**Small molecules identified in blood serum of people with inflammatory bowel disease**

Blood serum from patients with inflammatory bowel disease, the group that includes Crohn's disease and ulcerative colitis, was analysed by untargeted reversed-phase liquid chromatography with tandem mass spectrometry in positive ion mode. Compounds were named by matching fragment spectra against public spectral libraries. This approach identifies only a small subset of the molecules present in blood.

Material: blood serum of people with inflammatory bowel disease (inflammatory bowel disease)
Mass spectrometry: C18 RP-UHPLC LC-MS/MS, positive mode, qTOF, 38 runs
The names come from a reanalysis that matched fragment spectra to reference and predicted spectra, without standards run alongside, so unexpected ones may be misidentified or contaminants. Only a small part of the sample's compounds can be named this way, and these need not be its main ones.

Name	Runs identified in
Phenylalanine	15/38
Tyrosine	15/38
Tryptophan	11/38
Piperine	9/38

The aromatic amino acids phenylalanine, tyrosine and tryptophan were the most consistently identified compounds. Piperine, the pungent alkaloid of black pepper, is of dietary origin and reflects what patients ate, not IBD itself.